**Citrobacter rodentium pstS (Phosphate-binding protein PstS) [D2THB1]**

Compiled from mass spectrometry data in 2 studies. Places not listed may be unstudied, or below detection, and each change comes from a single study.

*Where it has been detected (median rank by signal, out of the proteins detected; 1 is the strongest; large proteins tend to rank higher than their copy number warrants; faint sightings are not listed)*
• colon epithelium (Mus musculus with Citrobacter rodentium) — no. 3900 of 6300 (1 study)

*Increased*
• EpCAM+ colonic epithelial cells sorted from distal colon of C57BL/6 mice | wild-type C. rodentium-attached cells (6 dpi) vs uninfected | 17-fold (n=3)
• EpCAM+ colonic epithelial cells sorted from distal colon of C57BL/6 mice | CRM12 C. rodentium-attached cells (6 dpi) vs uninfected | 4.1-fold (n=3)
• EpCAM+ colonic epithelial cells sorted from distal colon of C57BL/6 mice | C. rodentium-attached vs non-attached cells, wild-type infection at 6 dpi | 10-fold (n=3)
• EpCAM+ colonic epithelial cells sorted from distal colon of C57BL/6 mice | C. rodentium-attached vs non-attached cells, CRM12 infection at 6 dpi | 2.7-fold (n=3)